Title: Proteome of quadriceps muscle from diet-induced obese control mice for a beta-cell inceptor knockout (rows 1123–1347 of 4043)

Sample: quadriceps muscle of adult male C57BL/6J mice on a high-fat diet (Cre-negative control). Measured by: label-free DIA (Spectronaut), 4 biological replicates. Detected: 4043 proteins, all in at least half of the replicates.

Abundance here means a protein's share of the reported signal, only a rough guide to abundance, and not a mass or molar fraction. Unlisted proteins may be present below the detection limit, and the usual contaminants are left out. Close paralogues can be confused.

- Apoa4 [56 ppm]
- Naxd [56 ppm]
- Gpd1l [56 ppm]
- Prkag1 [56 ppm]
- Maob [56 ppm]
- Prpf8 [56 ppm]
- Mmut [56 ppm]
- Mat1a [56 ppm]
- Rnpep [56 ppm]
- Pter [56 ppm]
- Cmas [56 ppm]
- Ighg1 [56 ppm]
- Unc45b [56 ppm]
- Rpl4 [56 ppm]
- Cacna1s [56 ppm]
- Dusp29 [56 ppm]
- Ndufaf4 [56 ppm]
- Sdf2 [56 ppm]
- Prkag2 [55 ppm]
- Tbc1d17 [55 ppm, detected in 3 of 4]
- Ywhab [55 ppm]
- Ndufs7 [55 ppm]
- Nans [55 ppm]
- Txnrd2 [55 ppm]
- Nrap [55 ppm]
- Tbrg4 [55 ppm]
- Nras [55 ppm]
- Serbp1 [55 ppm, detected in 3 of 4]
- Dglucy [55 ppm]
- Acp1 [55 ppm, detected in 2 of 4]
- Nit2 [55 ppm]
- Gfer [55 ppm]
- Ndufaf1 [55 ppm, detected in 3 of 4]
- Mrpl46 [55 ppm]
- Myom3 [55 ppm]
- Hsdl2 [55 ppm]
- Eif2b1 [54 ppm]
- Pdcd6ip [54 ppm]
- Ank2 [54 ppm]
- Kng2 [54 ppm]
- Cma1 [54 ppm]
- Nars1 [54 ppm]
- Serpina1b [54 ppm, detected in 3 of 4]
- Thrap3 [54 ppm]
- Lmod3 [54 ppm, detected in 3 of 4]
- Yars1 [54 ppm]
- Tmem9b [54 ppm]
- Kpna3 [54 ppm]
- Ube2a [54 ppm, detected in 2 of 4]
- Dnajc19 [54 ppm]
- Gstk1 [54 ppm]
- Myh2 [54 ppm]
- Lpcat3 [54 ppm]
- Fam98a [54 ppm]
- Txlnb [54 ppm]
- Ndufa5 [54 ppm]
- Mark2 [54 ppm]
- Usp47 [53 ppm]
- Ipo7 [53 ppm]
- Arhgap17 [53 ppm]
- Aldh5a1 [53 ppm]
- Eef1e1 [53 ppm]
- Tuba3a [53 ppm, detected in 3 of 4]
- Mix23 [53 ppm]
- Sntb2 [53 ppm]
- Rps25 [53 ppm]
- Tmem43 [53 ppm]
- Pex1 [53 ppm, detected in 2 of 4]
- Sacs [53 ppm]
- Smox [53 ppm]
- Rab1b [53 ppm]
- Hacd3 [53 ppm, detected in 2 of 4]
- Hnrnpc [53 ppm]
- Cav2 [52 ppm]
- Ndufa3 [52 ppm]
- Ighm [52 ppm]
- Kars1 [52 ppm]
- Rpl35a [52 ppm]
- Sptan1 [52 ppm]
- Gpihbp1 [52 ppm]
- Cpa3 [52 ppm]
- Cavin4 [52 ppm]
- Ppa2 [52 ppm]
- Map2k4 [52 ppm, detected in 2 of 4]
- Coq6 [52 ppm]
- Lcp1 [52 ppm]
- Parvb [52 ppm]
- Cct8 [52 ppm]
- Edf1 [52 ppm]
- Tmem38a [52 ppm]
- Pmm2 [52 ppm]
- Gsr [52 ppm]
- Col6a6 [52 ppm]
- Itih3 [52 ppm]
- Dctn6 [51 ppm]
- Rbbp7 [51 ppm]
- QNG1 [51 ppm]
- Dhrs4 [51 ppm]
- Pgd [51 ppm]
- Arhgap10 [51 ppm]
- Ddb1 [51 ppm]
- Hsd17b11 [51 ppm]
- Emc3 [51 ppm, detected in 3 of 4]
- Gimap4 [51 ppm, detected in 3 of 4]
- Crkl [51 ppm]
- Itga7 [51 ppm]
- Cradd [51 ppm]
- Septin11 [51 ppm]
- Kras [51 ppm]
- Set [50 ppm]
- Myh14 [50 ppm]
- Cat [50 ppm]
- Tfam [50 ppm]
- Gba1 [50 ppm]
- Fxn [50 ppm]
- Nomo1 [50 ppm]
- Glod4 [50 ppm]
- Sirt5 [50 ppm]
- Nedd4 [50 ppm]
- Echs1 [50 ppm]
- Crmp1 [50 ppm]
- Anxa4 [50 ppm]
- Sec62 [50 ppm]
- Lrpprc [50 ppm]
- Psma5 [50 ppm]
- Rpia [50 ppm]
- Limd1 [50 ppm]
- Ccdc25 [50 ppm]
- Rab2a [50 ppm]
- Glul [50 ppm]
- Capn3 [50 ppm]
- Mapre3 [49 ppm]
- Cct5 [49 ppm]
- Scp2 [49 ppm]
- Smarcc1 [49 ppm, detected in 3 of 4]
- Hint2 [49 ppm]
- Mipep [49 ppm]
- Dpysl2 [49 ppm]
- Dync1h1 [49 ppm]
- Ctps2 [49 ppm]
- Oplah [49 ppm]
- Psmb4 [49 ppm]
- Sptb [49 ppm]
- Gna11 [49 ppm]
- Acp6 [49 ppm, detected in 3 of 4]
- Cd200 [49 ppm]
- Mtif2 [48 ppm]
- Rbp4 [48 ppm]
- Arpc3 [48 ppm, detected in 3 of 4]
- Oxnad1 [48 ppm]
- Rpl7 [48 ppm]
- Hmgcs2 [48 ppm, detected in 3 of 4]
- Prkca [48 ppm]
- Ago2 [48 ppm]
- Tbl2 [48 ppm]
- Irgm1 [48 ppm]
- Zmpste24 [48 ppm]
- Ktn1 [48 ppm]
- Tmem143 [48 ppm, detected in 2 of 4]
- Pgm2l1 [48 ppm]
- Fbxo40 [48 ppm]
- Arl1 [48 ppm]
- Ano6 [48 ppm]
- Actn1 [48 ppm]
- Coro6 [48 ppm]
- Gpx7 [47 ppm]
- Fn1 [47 ppm]
- Slc16a1 [47 ppm]
- Nars2 [47 ppm, detected in 2 of 4]
- Psmc6 [47 ppm]
- Gphn [47 ppm]
- Mtfp1 [47 ppm]
- Pdhx [47 ppm]
- Parp12 [47 ppm, detected in 2 of 4]
- Prr33 [47 ppm]
- Isoc1 [47 ppm]
- Blvrb [47 ppm]
- Rps2 [47 ppm]
- Bcs1l [47 ppm, detected in 3 of 4]
- Ephx1 [47 ppm]
- Vwa8 [47 ppm]
- Nrdc [47 ppm]
- Ncl [47 ppm]
- Col4a2 [47 ppm]
- Hsd17b8 [47 ppm]
- Slirp [47 ppm]
- Ergic1 [47 ppm]
- Cert1 [47 ppm]
- Pxn [47 ppm]
- Actr3 [47 ppm]
- Nmnat3 [47 ppm]
- Mup1 [47 ppm]
- Mup14 [46 ppm, detected in 3 of 4]
- Cstdc2 [46 ppm]
- Fbxo6 [46 ppm]
- Clcn1 [46 ppm]
- Tbc1d1 [46 ppm]
- Ipo5 [46 ppm]
- Ahsa1 [46 ppm]
- Tfrc [46 ppm]
- Ddx5 [46 ppm]
- Smc6 [46 ppm, detected in 3 of 4]
- Psph [46 ppm]
- Mmgt1 [46 ppm, detected in 2 of 4]
- Rsu1 [46 ppm]
- Abcf3 [46 ppm]
- Acaa1a [46 ppm, detected in 3 of 4]
- Purb [46 ppm]
- Itih5 [46 ppm]
- Oxsm [46 ppm, detected in 3 of 4]
- Abhd11 [46 ppm, detected in 3 of 4]
- Ak3 [46 ppm]
- Cars2 [46 ppm]
- Ogt [45 ppm]
- Ppp1r2 [45 ppm]
- Igkv4-59 [45 ppm]
- Rcc1 [45 ppm]
- Actr1b [45 ppm]
- H2bc18 [45 ppm, detected in 3 of 4]
- Otud4 [45 ppm, detected in 3 of 4]
- Gfm1 [45 ppm]
- C3 [45 ppm]
- Arf4 [45 ppm, detected in 2 of 4]
- Ahnak [45 ppm]
- Ndufa6 [45 ppm]